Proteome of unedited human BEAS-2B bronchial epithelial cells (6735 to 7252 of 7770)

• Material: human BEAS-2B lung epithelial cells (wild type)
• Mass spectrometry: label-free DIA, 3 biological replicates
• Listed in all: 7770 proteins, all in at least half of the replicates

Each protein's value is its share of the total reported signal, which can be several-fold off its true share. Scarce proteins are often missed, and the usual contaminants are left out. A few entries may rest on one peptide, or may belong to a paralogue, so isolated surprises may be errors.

Gene,Name,Share (ppm)
OGFOD2,2-oxoglutarate and iron-dependent oxygenase domain-containing protein 2,4.9
PHLDA3,Pleckstrin homology-like domain family A member 3,4.9
ACOT11,Acyl-coenzyme A thioesterase 11,4.9
IFNAR1,Interferon alpha/beta receptor 1,4.9
LRRC8D,Volume-regulated anion channel subunit LRRC8D,4.9
PIP4P2,"Type 2 phosphatidylinositol 4,5-bisphosphate 4-phosphatase",4.9
CRISPLD2,Cysteine-rich secretory protein LCCL domain-containing 2,4.8
ABITRAM,Protein Abitram,4.8
DNAJA4,DnaJ homolog subfamily A member 4,4.8
PRKAB2,5'-AMP-activated protein kinase subunit beta-2,4.8
CCND3,G1/S-specific cyclin-D3,4.8
NET1,Neuroepithelial cell-transforming gene 1 protein,4.8
TASOR2,Protein TASOR 2,4.8
CEP135,Centrosomal protein of 135 kDa,4.8
TRIAP1,TP53-regulated inhibitor of apoptosis 1,4.8
MARS2,"Methionine--tRNA ligase, mitochondrial",4.8
RAD51B,DNA repair protein RAD51 homolog 2,4.8
LRR1,Leucine-rich repeat protein 1,4.8
DOCK6,Dedicator of cytokinesis protein 6,4.8
CCDC97,Coiled-coil domain-containing protein 97,4.8
CARMIL2,"Capping protein, Arp2/3 and myosin-I linker protein 2",4.8
ZNF654,Zinc finger protein 654,4.8
ANKRD11,Ankyrin repeat domain-containing protein 11,4.8
SLC2A10,"Solute carrier family 2, facilitated glucose transporter member 10",4.8
MED19,Mediator of RNA polymerase II transcription subunit 19,4.8
MAP3K11,Mitogen-activated protein kinase kinase kinase 11,4.8
ETV3,ETS translocation variant 3,4.8
YJU2B,Probable splicing factor YJU2B,4.8
CMC1,COX assembly mitochondrial protein homolog,4.7
STARD10,START domain-containing protein 10,4.7
TAF12,Transcription initiation factor TFIID subunit 12,4.7
EPC2,Enhancer of polycomb homolog 2,4.7
MREG,Melanoregulin,4.7
ATF6,Cyclic AMP-dependent transcription factor ATF-6 alpha,4.7
RBM41,RNA-binding protein 41,4.7
TPCN1,Two pore channel protein 1,4.7
CBX4,E3 SUMO-protein ligase CBX4,4.7
TATDN3,Deoxyribonuclease TATDN3,4.7
SHB,SH2 domain-containing adapter protein B,4.7
RPUSD3,Mitochondrial mRNA pseudouridine synthase RPUSD3,4.6
HDAC8,Histone deacetylase 8,4.6
CDK14,Cyclin-dependent kinase 14,4.6
TGIF1/TGIF2,Homeobox protein TGIF1,4.6
PARS2,"Probable proline--tRNA ligase, mitochondrial",4.6
POLL,DNA polymerase lambda,4.6
SUCO,SUN domain-containing ossification factor,4.6
ANGEL2,Protein angel homolog 2,4.6
SCD5,Stearoyl-CoA desaturase 5,4.6
OSBPL5,Oxysterol-binding protein-related protein 5,4.6
HROB,Homologous recombination OB-fold protein,4.6
ANKRD44,Serine/threonine-protein phosphatase 6 regulatory ankyrin repeat subunit B,4.6
KBTBD4,Kelch repeat and BTB domain-containing protein 4,4.6
PJA2,E3 ubiquitin-protein ligase Praja-2,4.6
IRF7,Interferon regulatory factor 7,4.6
C6orf89,Bombesin receptor-activated protein C6orf89,4.6
CEP83,Centrosomal protein of 83 kDa,4.6
ATP11A,Phospholipid-transporting ATPase IH,4.6
SLC33A1,Acetyl-coenzyme A transporter 1,4.6
DGLUCY,"D-glutamate cyclase, mitochondrial",4.6
D2HGDH,"D-2-hydroxyglutarate dehydrogenase, mitochondrial",4.6
TSTD2,Thiosulfate sulfurtransferase/rhodanese-like domain-containing protein 2,4.6
SLC25A28,Mitoferrin-2,4.6
TRAF1,TNF receptor-associated factor 1,4.6
JMJD1C,Probable JmjC domain-containing histone demethylation protein 2C,4.6
KLF10,Krueppel-like factor 10,4.5
CAPN15,Calpain-15,4.5
TMEM101,Transmembrane protein 101,4.5
ARL14EP,ARL14 effector protein,4.5
MTHFR,Methylenetetrahydrofolate reductase (NADPH),4.5
SERAC1,Protein SERAC1,4.5
B3GNT9,"UDP-GlcNAc:betaGal beta-1,3-N-acetylglucosaminyltransferase 9",4.5
COX19,Cytochrome c oxidase assembly protein COX19,4.5
ZNF316,Zinc finger protein 316,4.5
E2F3,Transcription factor E2F3,4.5
TRAF3,TNF receptor-associated factor 3,4.5
POC1A,POC1 centriolar protein homolog A,4.5
CWF19L2,CWF19-like protein 2,4.5
CDT1,DNA replication factor Cdt1,4.5
WDR20,WD repeat-containing protein 20,4.5
TRAPPC14,Trafficking protein particle complex subunit 14,4.5
ARHGAP11A,Rho GTPase-activating protein 11A,4.5
DTNB,Dystrobrevin beta,4.5
DYNLT2B,Dynein light chain Tctex-type protein 2B,4.5
CUL9,Cullin-9,4.5
MIEF1,Mitochondrial dynamics protein MIEF1,4.5
ZNF644,Zinc finger protein 644,4.5
HOOK2,Protein Hook homolog 2,4.5
RGS12,Regulator of G-protein signaling 12,4.5
RTTN,Rotatin,4.5
TTC13,Tetratricopeptide repeat protein 13,4.5
C1orf21,Uncharacterized protein C1orf21,4.5
REXO1,RNA exonuclease 1 homolog,4.5
LIN37,Protein lin-37 homolog,4.5
MLLT6,Protein AF-17,4.4
NCOA1,Nuclear receptor coactivator 1,4.4
RNF166,E3 ubiquitin-protein ligase RNF166,4.4
NEK3,Serine/threonine-protein kinase Nek3,4.4
PGAP6,Post-GPI attachment to proteins factor 6,4.4
MBP,Myelin basic protein,4.4
BRF2,Transcription factor IIIB 50 kDa subunit,4.4
GALNS,N-acetylgalactosamine-6-sulfatase,4.4
TINF2,TERF1-interacting nuclear factor 2,4.4
KIAA0513,Uncharacterized protein KIAA0513,4.4
LMTK2,Serine/threonine-protein kinase LMTK2,4.4
CFAP97,Cilia- and flagella-associated protein 97,4.4
SCG2,Secretogranin-2,4.4
TBC1D12,TBC1 domain family member 12,4.4
QSER1,Glutamine and serine-rich protein 1,4.4
FDX2,"Ferredoxin-2, mitochondrial",4.4
NOPCHAP1,NOP protein chaperone 1,4.4
DZIP3,E3 ubiquitin-protein ligase DZIP3,4.4
SMAP1,Stromal membrane-associated protein 1,4.4
EPHA4,Ephrin type-A receptor 4,4.4
EID2,EP300-interacting inhibitor of differentiation 2,4.4
TAF3,Transcription initiation factor TFIID subunit 3,4.4
ITPR1,"Inositol 1,4,5-trisphosphate-gated calcium channel ITPR1",4.4
ITGB8,Integrin beta-8,4.4
C19orf12,Protein C19orf12,4.4
CLIP3,CAP-Gly domain-containing linker protein 3,4.4
B4GALT7,"Beta-1,4-galactosyltransferase 7",4.4
HELB,DNA helicase B,4.4
GID8,Glucose-induced degradation protein 8 homolog,4.3
EFCAB14,EF-hand calcium-binding domain-containing protein 14,4.3
STK17B,Serine/threonine-protein kinase 17B,4.3
MED31,Mediator of RNA polymerase II transcription subunit 31,4.3
DGKE,Diacylglycerol kinase epsilon,4.3
FBXL3,F-box/LRR-repeat protein 3,4.3
RNASEL,2-5A-dependent ribonuclease,4.3
SUPT20H,Transcription factor SPT20 homolog,4.3
CAMK4,Calcium/calmodulin-dependent protein kinase type IV,4.3
PICK1,PRKCA-binding protein,4.3
BMPR2,Bone morphogenetic protein receptor type-2,4.3
ZFAND6,AN1-type zinc finger protein 6,4.3
NLGN2,Neuroligin-2,4.3
HOMEZ,Homeobox and leucine zipper protein Homez,4.3
NLRX1,NLR family member X1,4.3
CASC3,Protein CASC3,4.3
SIX5,Homeobox protein SIX5,4.3
ELFN2,Protein phosphatase 1 regulatory subunit 29,4.3
NBR1,Next to BRCA1 gene 1 protein,4.2
F13A1,Coagulation factor XIII A chain,4.2
SLC39A7,Zinc transporter SLC39A7,4.2
MGRN1,E3 ubiquitin-protein ligase MGRN1,4.2
ICMT,Protein-S-isoprenylcysteine O-methyltransferase,4.2
TUBE1,Tubulin epsilon chain,4.2
KRAS,GTPase KRas,4.2
MARF1,Meiosis regulator and mRNA stability factor 1,4.2
SLC52A2,"Solute carrier family 52, riboflavin transporter, member 2",4.2
HIRA,Protein HIRA,4.2
ODF2,Outer dense fiber protein 2,4.2
RUSC2,AP-4 complex accessory subunit RUSC2,4.2
BLTP2,Bridge-like lipid transfer protein family member 2,4.2
ING1,Inhibitor of growth protein 1,4.2
IRS2,Insulin receptor substrate 2,4.2
CMIP,C-Maf-inducing protein,4.2
CLIP4,CAP-Gly domain-containing linker protein 4,4.2
SNRK,SNF-related serine/threonine-protein kinase,4.2
SGSM2,Small G protein signaling modulator 2,4.2
AMBRA1,Activating molecule in BECN1-regulated autophagy protein 1,4.2
LACC1,Purine nucleoside phosphorylase LACC1,4.2
WDR24,GATOR2 complex protein WDR24,4.2
IFI44,Interferon-induced protein 44,4.2
RBM48,RNA-binding protein 48,4.2
ZNF330,Zinc finger protein 330,4.2
TNRC18,Trinucleotide repeat-containing gene 18 protein,4.2
KCTD14,BTB/POZ domain-containing protein KCTD14,4.2
CCNDBP1,Cyclin-D1-binding protein 1,4.2
CEP120,Centrosomal protein of 120 kDa,4.2
MTO1,"5-taurinomethyluridine-[tRNA] synthase subunit MTO1, mitochondrial",4.2
SURF2,Surfeit locus protein 2,4.1
FAM171A2,Protein FAM171A2,4.1
TNK2,Activated CDC42 kinase 1,4.1
TXNDC11,Thioredoxin domain-containing protein 11,4.1
TMEM14C,Transmembrane protein 14C,4.1
DDR2,Discoidin domain-containing receptor 2,4.1
TRIM23,E3 ubiquitin-protein ligase TRIM23,4.1
ALKBH7,"Alpha-ketoglutarate-dependent dioxygenase alkB homolog 7, mitochondrial",4.1
NCOA6,Nuclear receptor coactivator 6,4.1
B4GALNT1,"Beta-1,4 N-acetylgalactosaminyltransferase 1",4.1
TMEM40,Transmembrane protein 40,4.1
DAAM1,Disheveled-associated activator of morphogenesis 1,4.1
DOCK4,Dedicator of cytokinesis protein 4,4.1
PDE8A,"High affinity cAMP-specific and IBMX-insensitive 3',5'-cyclic phosphodiesterase 8A",4.1
DNAJC25,DnaJ homolog subfamily C member 25,4.1
DUSP11,RNA/RNP complex-1-interacting phosphatase,4.1
INO80C,INO80 complex subunit C,4.1
MFHAS1,Malignant fibrous histiocytoma-amplified sequence 1,4.1
PINX1,PIN2/TERF1-interacting telomerase inhibitor 1,4.1
DCAF10,DDB1- and CUL4-associated factor 10,4.1
CHPT1,Cholinephosphotransferase 1,4.1
ORMDL2,ORM1-like protein 2,4.1
NFYB,Nuclear transcription factor Y subunit beta,4.1
ETNK1,Ethanolamine kinase 1,4
NFXL1,NF-X1-type zinc finger protein NFXL1,4
FAM171A1,Protein FAM171A1,4
MPHOSPH9,M-phase phosphoprotein 9,4
CLN6,Ceroid-lipofuscinosis neuronal protein 6,4
SNTB1,Beta-1-syntrophin,4
MIGA2,Mitoguardin 2,4
ELF1,ETS-related transcription factor Elf-1,4
CYTH1,Cytohesin-1,4
DEF8,Differentially expressed in FDCP 8 homolog,4
DEPDC7,DEP domain-containing protein 7,4
ABCC5,ATP-binding cassette sub-family C member 5,4
PRMT7,Protein arginine N-methyltransferase 7,4
NGEF,Ephexin-1,4
TENT4A,Terminal nucleotidyltransferase 4A,4
DENND4A,C-myc promoter-binding protein,4
ZBTB20,Zinc finger and BTB domain-containing protein 20,4
TBC1D20,TBC1 domain family member 20,4
GTF2IRD1,General transcription factor II-I repeat domain-containing protein 1,3.9
NLRP5,"NACHT, LRR and PYD domains-containing protein 5",3.9
PKLR,Pyruvate kinase PKLR,3.9
SOWAHC,Ankyrin repeat domain-containing protein SOWAHC,3.9
PTCD2,"Pentatricopeptide repeat-containing protein 2, mitochondrial",3.9
STX3,Syntaxin-3,3.9
SLC22A4,Solute carrier family 22 member 4,3.9
TMEM102,Transmembrane protein 102,3.9
ZNF668,Zinc finger protein 668,3.9
MKRN1,E3 ubiquitin-protein ligase makorin-1,3.9
RUNDC1,RUN domain-containing protein 1,3.9
C5orf24,UPF0461 protein C5orf24,3.9
TWSG1,Twisted gastrulation protein homolog 1,3.9
RNF216,E3 ubiquitin-protein ligase RNF216,3.9
NDUFA6,NADH dehydrogenase [ubiquinone] 1 alpha subcomplex subunit 6,3.9
TMEM254,Transmembrane protein 254,3.9
IRAK4,Interleukin-1 receptor-associated kinase 4,3.9
MFSD8,Major facilitator superfamily domain-containing protein 8,3.9
FAM193B,Protein FAM193B,3.9
NEK5,Serine/threonine-protein kinase Nek5,3.9
GPSM2,G-protein-signaling modulator 2,3.9
KLHL21,Kelch-like protein 21,3.9
MBOAT1,Membrane-bound glycerophospholipid O-acyltransferase 1,3.9
PLAUR,Urokinase plasminogen activator surface receptor,3.8
SYVN1,E3 ubiquitin-protein ligase synoviolin,3.8
CACNB3,Voltage-dependent L-type calcium channel subunit beta-3,3.8
SLC9A8,Sodium/hydrogen exchanger 8,3.8
PTPN14,Tyrosine-protein phosphatase non-receptor type 14,3.8
LRP10,Low-density lipoprotein receptor-related protein 10,3.8
WWC1,Protein KIBRA,3.8
SKI,Ski oncogene,3.8
GATAD1,GATA zinc finger domain-containing protein 1,3.8
IQSEC2,IQ motif and SEC7 domain-containing protein 2,3.8
WRAP73,WD repeat-containing protein WRAP73,3.8
CACHD1,VWFA and cache domain-containing protein 1,3.8
SENP5,Sentrin-specific protease 5,3.8
RCAN1,Calcipressin-1,3.8
ZC3H10,Zinc finger CCCH domain-containing protein 10,3.8
ARHGAP23,Rho GTPase-activating protein 23,3.8
LIN9,Protein lin-9 homolog,3.8
LGR4,Leucine-rich repeat-containing G-protein coupled receptor 4,3.8
TECPR1,Tectonin beta-propeller repeat-containing protein 1,3.8
SOX13,Transcription factor SOX-13,3.8
DENND11,DENN domain-containing protein 11,3.8
KMT2D,Histone-lysine N-methyltransferase 2D,3.8
DCBLD1,"Discoidin, CUB and LCCL domain-containing protein 1",3.8
C2orf69,Mitochondrial protein C2orf69,3.7
FBXL8,F-box/LRR-repeat protein 8,3.7
BRCA2,Breast cancer type 2 susceptibility protein,3.7
MSL2,E3 ubiquitin-protein ligase MSL2,3.7
AMPD3,AMP deaminase 3,3.7
TRAK2,Trafficking kinesin-binding protein 2,3.7
ASPHD1,Aspartate beta-hydroxylase domain-containing protein 1,3.7
MX2,Interferon-induced GTP-binding protein Mx2,3.7
GALNT6,Polypeptide N-acetylgalactosaminyltransferase 6,3.7
PMS2,Mismatch repair endonuclease PMS2,3.7
RCHY1,RING finger and CHY zinc finger domain-containing protein 1,3.7
LAMA3,Laminin subunit alpha-3,3.7
ASB7,Ankyrin repeat and SOCS box protein 7,3.7
CLPP,"ATP-dependent Clp protease proteolytic subunit, mitochondrial",3.7
ZNF277,Zinc finger protein 277,3.7
NR2C2AP,Nuclear receptor 2C2-associated protein,3.7
TANGO2,Transport and Golgi organization protein 2 homolog,3.7
ORAI1,Calcium release-activated calcium channel protein 1,3.7
NID1,Nidogen-1,3.7
TPGS1,Tubulin polyglutamylase complex subunit 1,3.7
BLOC1S6,Biogenesis of lysosome-related organelles complex 1 subunit 6,3.7
FAM234B,Protein FAM234B,3.7
MANBA,Beta-mannosidase,3.7
SHQ1,Protein SHQ1 homolog,3.7
ALAS1,"5-aminolevulinate synthase, non-specific, mitochondrial",3.7
WASF3,Actin-binding protein WASF3,3.7
UBTD2,Ubiquitin domain-containing protein 2,3.7
TRAPPC5,Trafficking protein particle complex subunit 5,3.7
ARRB1,Beta-arrestin-1,3.7
EPSTI1,Epithelial-stromal interaction protein 1,3.7
PDCD7,Programmed cell death protein 7,3.7
GPATCH2,G patch domain-containing protein 2,3.7
CACNB1,Voltage-dependent L-type calcium channel subunit beta-1,3.7
PALM3,Paralemmin-3,3.7
PTPN21,Tyrosine-protein phosphatase non-receptor type 21,3.6
DOK5,Docking protein 5,3.6
LCMT2,tRNA wybutosine-synthesizing protein 4,3.6
KAT5,Histone acetyltransferase KAT5,3.6
CENPM,Centromere protein M,3.6
CRYL1,Lambda-crystallin homolog,3.6
SFI1,Protein SFI1 homolog,3.6
FIG4,Polyphosphoinositide phosphatase,3.6
LRP8,Low-density lipoprotein receptor-related protein 8,3.6
WDR19,WD repeat-containing protein 19,3.6
NIN,Ninein,3.6
SFT2D3,Vesicle transport protein SFT2C,3.6
PRADC1,Protease-associated domain-containing protein 1,3.6
QTRT1,Queuine tRNA-ribosyltransferase catalytic subunit 1,3.6
SP3,Transcription factor Sp3,3.6
PGAM4,Probable phosphoglycerate mutase 4,3.6
FBXL17,F-box/LRR-repeat protein 17,3.6
KATNAL1,Katanin p60 ATPase-containing subunit A-like 1,3.6
SLC35A2,UDP-galactose translocator,3.6
SLCO3A1,Solute carrier organic anion transporter family member 3A1,3.6
FRMD5,FERM domain-containing protein 5,3.6
RNF170,E3 ubiquitin-protein ligase RNF170,3.6
COX17,Cytochrome c oxidase copper chaperone,3.6
CRPPA,D-ribitol-5-phosphate cytidylyltransferase,3.5
ANK1,Ankyrin-1,3.5
RWDD2A,RWD domain-containing protein 2A,3.5
ZC3H8,Zinc finger CCCH domain-containing protein 8,3.5
PARD6G/PARD6B/PARD6A,Partitioning defective 6 homolog gamma,3.5
DNA2,DNA replication ATP-dependent helicase/nuclease DNA2,3.5
SRSF4,Serine/arginine-rich splicing factor 4,3.5
METTL21A,Protein N-lysine methyltransferase METTL21A,3.5
RNF41,E3 ubiquitin-protein ligase NRDP1,3.5
RPAP2,Putative RNA polymerase II subunit B1 CTD phosphatase RPAP2,3.5
AGPAT4,1-acyl-sn-glycerol-3-phosphate acyltransferase delta,3.5
LENG8,Leukocyte receptor cluster member 8,3.5
TBC1D9,TBC1 domain family member 9,3.5
SNRNP35,U11/U12 small nuclear ribonucleoprotein 35 kDa protein,3.5
MGAT5,"Alpha-1,6-mannosylglycoprotein 6-beta-N-acetylglucosaminyltransferase A",3.5
RNF168,E3 ubiquitin-protein ligase RNF168,3.5
BBS7,BBSome complex member BBS7,3.5
SBF2,Myotubularin-related protein 13,3.5
ZNF507,Zinc finger protein 507,3.5
ATP5F1D,"ATP synthase F(1) complex subunit delta, mitochondrial",3.5
ZNF787,Zinc finger protein 787,3.5
MLLT10,Protein AF-10,3.5
NR1H3,Oxysterols receptor LXR-alpha,3.5
CENPN,Centromere protein N,3.5
CEP112,Centrosomal protein of 112 kDa,3.5
ARMCX1,Armadillo repeat-containing X-linked protein 1,3.5
NAA80,N-alpha-acetyltransferase 80,3.4
TBC1D22A,TBC1 domain family member 22A,3.4
PYROXD1,Pyridine nucleotide-disulfide oxidoreductase domain-containing protein 1,3.4
ZNG1B/ZNG1A,Zinc-regulated GTPase metalloprotein activator 1B,3.4
TYW3,tRNA wybutosine-synthesizing protein 3 homolog,3.4
AXIN1,Axin-1,3.4
KMT2C,Histone-lysine N-methyltransferase 2C,3.4
FBXL15,F-box/LRR-repeat protein 15,3.4
ST3GAL2,"CMP-N-acetylneuraminate-beta-galactosamide-alpha-2,3-sialyltransferase 2",3.4
HERPUD1,Homocysteine-responsive endoplasmic reticulum-resident ubiquitin-like domain member 1 protein,3.4
ROR1,Inactive tyrosine-protein kinase transmembrane receptor ROR1,3.4
L3MBTL3,Lethal(3)malignant brain tumor-like protein 3,3.4
IGSF3,Immunoglobulin superfamily member 3,3.4
TFPI2,Tissue factor pathway inhibitor 2,3.4
SLC25A25,Mitochondrial adenyl nucleotide antiporter SLC25A25,3.4
KIF18A,Kinesin-like protein KIF18A,3.4
ACSM3,"Acyl-coenzyme A synthetase ACSM3, mitochondrial",3.4
CENPO,Centromere protein O,3.4
DGKQ,Diacylglycerol kinase theta,3.4
SUSD5,Sushi domain-containing protein 5,3.3
LARP1B,La-related protein 1B,3.3
ZNRF1,E3 ubiquitin-protein ligase ZNRF1,3.3
CLOCK,Circadian locomoter output cycles protein kaput,3.3
R3HDM1,R3H domain-containing protein 1,3.3
OAS2,2'-5'-oligoadenylate synthase 2,3.3
INTS15,Integrator complex subunit 15,3.3
PEX26,Peroxisome assembly protein 26,3.3
GGT7,Glutathione hydrolase 7,3.3
GNB5,Guanine nucleotide-binding protein subunit beta-5,3.3
KLHL20,Kelch-like protein 20,3.3
MYL1/MYL3,"Myosin light chain 1/3, skeletal muscle isoform",3.3
CAMK1D,Calcium/calmodulin-dependent protein kinase type 1D,3.3
CCNY,Cyclin-Y,3.3
NAPB,Beta-soluble NSF attachment protein,3.3
HIGD2A,"HIG1 domain family member 2A, mitochondrial",3.3
LYRM1,LYR motif-containing protein 1,3.3
ETAA1,Ewing's tumor-associated antigen 1,3.3
MLYCD,"Malonyl-CoA decarboxylase, mitochondrial",3.3
MRPL14,Large ribosomal subunit protein uL14m,3.3
CACTIN,Splicing factor Cactin,3.3
PLIN2,Perilipin-2,3.3
CGN,Cingulin,3.3
METTL5,rRNA N(6)-adenosine-methyltransferase METTL5,3.3
MIGA1,Mitoguardin 1,3.3
PHF12,PHD finger protein 12,3.3
DHX58,ATP-dependent RNA helicase DHX58,3.3
DNAJB5,DnaJ homolog subfamily B member 5,3.3
HVCN1,Voltage-gated hydrogen channel 1,3.2
DOCK9,Dedicator of cytokinesis protein 9,3.2
MFAP3,Microfibril-associated glycoprotein 3,3.2
ZBTB9,Zinc finger and BTB domain-containing protein 9,3.2
SSBP3,Single-stranded DNA-binding protein 3,3.2
RBL2,Retinoblastoma-like protein 2,3.2
TMCO6,Transmembrane and coiled-coil domain-containing protein 6,3.2
AIRIM,AFG2-interacting ribosome maturation factor,3.2
SIAE,Sialate O-acetylesterase,3.2
FASTKD1,"FAST kinase domain-containing protein 1, mitochondrial",3.2
SRP19,Signal recognition particle 19 kDa protein,3.2
PCGF5,Polycomb group RING finger protein 5,3.2
ODR4,Protein odr-4 homolog,3.2
PRKAR1B,cAMP-dependent protein kinase type I-beta regulatory subunit,3.2
DNMT3B,DNA (cytosine-5)-methyltransferase 3B,3.2
ITFG1,T-cell immunomodulatory protein,3.2
SIRT5,"NAD-dependent protein deacylase sirtuin-5, mitochondrial",3.2
JOSD1,Josephin-1,3.2
HYKK,Hydroxylysine kinase,3.2
CD68,Macrosialin,3.2
TWNK,Twinkle mtDNA helicase,3.2
RFK,Riboflavin kinase,3.2
RFX2,DNA-binding protein RFX2,3.2
TEPSIN,AP-4 complex accessory subunit Tepsin,3.2
CENPV,Centromere protein V,3.2
ZNF618,Zinc finger protein 618,3.2
ITPKA,Inositol-trisphosphate 3-kinase A,3.2
EHD3,EH domain-containing protein 3,3.2
GARRE1,Granule associated Rac and RHOG effector protein 1,3.2
RNF26,E3 ubiquitin-protein ligase RNF26,3.1
SQLE,Squalene monooxygenase,3.1
CHFR,E3 ubiquitin-protein ligase CHFR,3.1
ARID4A,AT-rich interactive domain-containing protein 4A,3.1
DPF3,Zinc finger protein DPF3,3.1
DGKZ,Diacylglycerol kinase zeta,3.1
LPGAT1,Acyl-CoA:lysophosphatidylglycerol acyltransferase 1,3.1
SEMA3B,Semaphorin-3B,3.1
NDUFAF8,NADH dehydrogenase [ubiquinone] 1 alpha subcomplex assembly factor 8,3.1
RC3H1,Roquin-1,3.1
MCM9,DNA helicase MCM9,3.1
SEPSECS,O-phosphoseryl-tRNA(Sec) selenium transferase,3.1
MTERF4,"Transcription termination factor 4, mitochondrial",3.1
F8,Coagulation factor VIII,3.1
SEC14L1,SEC14-like protein 1,3.1
EXO1,Exonuclease 1,3.1
OTUD3,OTU domain-containing protein 3,3.1
NGRN,Neugrin,3.1
RSRC1,Serine/Arginine-related protein 53,3.1
LRCH4,Leucine-rich repeat and calponin homology domain-containing protein 4,3.1
PCGF1,Polycomb group RING finger protein 1,3.1
SGMS2,Phosphatidylcholine:ceramide cholinephosphotransferase 2,3.1
SLC35F2,Solute carrier family 35 member F2,3.1
ASB3,Ankyrin repeat and SOCS box protein 3,3.1
PXYLP1,2-phosphoxylose phosphatase 1,3
PLEKHH3,Pleckstrin homology domain-containing family H member 3,3
LCOR,Ligand-dependent corepressor,3
TM2D1,TM2 domain-containing protein 1,3
FOXM1,Forkhead box protein M1,3
NCOA4,Nuclear receptor coactivator 4,3
TNK1,Non-receptor tyrosine-protein kinase TNK1,3
CCDC28B,Coiled-coil domain-containing protein 28B,3
PHF20L1,PHD finger protein 20-like protein 1,3
KATNBL1,KATNB1-like protein 1,3
KLHL29,Kelch-like protein 29,3
TRMT10A,tRNA methyltransferase 10 homolog A,3
CLEC16A,Protein CLEC16A,3
KLHL5,Kelch-like protein 5,3
TOMM40L,Mitochondrial import receptor subunit TOM40B,3
ARF3,ADP-ribosylation factor 3,3
MRS2,"Magnesium transporter MRS2 homolog, mitochondrial",3
NKAPD1,Uncharacterized protein NKAPD1,3
MEGF6,Multiple epidermal growth factor-like domains protein 6,3
ITGB1BP1,Integrin beta-1-binding protein 1,3
KMT5A,N-lysine methyltransferase KMT5A,3
ASNSD1,Asparagine synthetase domain-containing protein 1,3
SIAH1,E3 ubiquitin-protein ligase SIAH1,3
MAP3K5,Mitogen-activated protein kinase kinase kinase 5,3
SGO2,Shugoshin 2,3
DLG3,Disks large homolog 3,2.9
ARHGAP26,Rho GTPase-activating protein 26,2.9
SHPRH,E3 ubiquitin-protein ligase SHPRH,2.9
USP33,Ubiquitin carboxyl-terminal hydrolase 33,2.9
HLA-F,"HLA class I histocompatibility antigen, alpha chain F",2.9
ATP23,Mitochondrial inner membrane protease ATP23 homolog,2.9
SLC25A44,Solute carrier family 25 member 44,2.9
ZNF446,Zinc finger protein 446,2.9
BRWD1,Bromodomain and WD repeat-containing protein 1,2.9
KCNMA1,Calcium-activated potassium channel subunit alpha-1,2.9
PTP4A1,Protein tyrosine phosphatase type IVA 1,2.9
DIPK1A,Divergent protein kinase domain 1A,2.9
CTSS,Cathepsin S,2.9
ZNF433/ZNF625,Zinc finger protein 433,2.9
BICD1,Protein bicaudal D homolog 1,2.9
SNAPC4,snRNA-activating protein complex subunit 4,2.9
RBBP9,Serine hydrolase RBBP9,2.9
TMPPE,Transmembrane protein with metallophosphoesterase domain,2.9
C1RL,Complement C1r subcomponent-like protein,2.8
BCOR,BCL-6 corepressor,2.8
TLR3,Toll-like receptor 3,2.8
SENP6,Sentrin-specific protease 6,2.8
CAMKMT,Calmodulin-lysine N-methyltransferase,2.8
JAK2,Tyrosine-protein kinase JAK2,2.8
TNFAIP1,BTB/POZ domain-containing adapter for CUL3-mediated RhoA degradation protein 2,2.8
MICU3,"Calcium uptake protein 3, mitochondrial",2.8
DMTN,Dematin,2.8
RTKN,Rhotekin,2.8
DEPDC5,GATOR1 complex protein DEPDC5,2.8
PASK,PAS domain-containing serine/threonine-protein kinase,2.8
LCP1,Plastin-2,2.8
CAB39L,Calcium-binding protein 39-like,2.8
TRMT13,tRNA:m(4)X modification enzyme TRM13 homolog,2.8
FBXO44,F-box only protein 44,2.8
HIRIP3,HIRA-interacting protein 3,2.8
AGMAT,"Guanidino acid hydrolase, mitochondrial",2.8
TMEM259,Membralin,2.8
USP43,Ubiquitin carboxyl-terminal hydrolase 43,2.8
TMEM128,Transmembrane protein 128,2.8
ZNF131,Zinc finger protein 131,2.8
DENND4B,DENN domain-containing protein 4B,2.8
SASH1,SAM and SH3 domain-containing protein 1,2.8
SALL2,Sal-like protein 2,2.8
RNF146,E3 ubiquitin-protein ligase RNF146,2.8
SHROOM1,Protein Shroom1,2.8
ENPP5,Ectonucleotide pyrophosphatase/phosphodiesterase family member 5,2.8
CARD10,Caspase recruitment domain-containing protein 10,2.8
FERRY3,Ferry endosomal RAB5 effector complex subunit 3,2.8
PRKCE,Protein kinase C epsilon type,2.8
GEM,GTP-binding protein GEM,2.8
TFAP4,Transcription factor AP-4,2.8
MAGI1,"Membrane-associated guanylate kinase, WW and PDZ domain-containing protein 1",2.8
ENDOD1,Endonuclease domain-containing 1 protein,2.8
TMEM39B,Transmembrane protein 39B,2.8